# Mus musculus H15 domain-containing protein (Hist1h1d)

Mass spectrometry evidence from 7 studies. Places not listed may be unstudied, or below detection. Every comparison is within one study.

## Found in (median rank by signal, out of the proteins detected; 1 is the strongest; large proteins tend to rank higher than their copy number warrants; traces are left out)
Hepa 1-6 cells	no. 50 of 4500 (1 study)
tendon	no. 160 of 2300 (1 study)
ML-1 cells	no. 380 of 7100 (1 study)

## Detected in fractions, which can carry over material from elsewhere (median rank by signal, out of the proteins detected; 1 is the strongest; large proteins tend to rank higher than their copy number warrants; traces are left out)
forebrain excitatory neurons, nucleus	no. 14 of 2100 (1 study)
MH-S cells, extracellular vesicles	no. 190 of 4300 (1 study)

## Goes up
subcellular fractions of mouse Ba/F3 cells expressing FLT3-ITD in the juxtamembrane domain | midostaurin (100 nM, 24 h) vs untreated | 5.2x (n=3)

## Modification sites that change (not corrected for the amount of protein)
S2 phosphorylation (UID104803): mouse IB10 embryonic stem cells | 1 Gy X-rays vs unirradiated, 4 h after irradiation | 1.6x lower (n=6)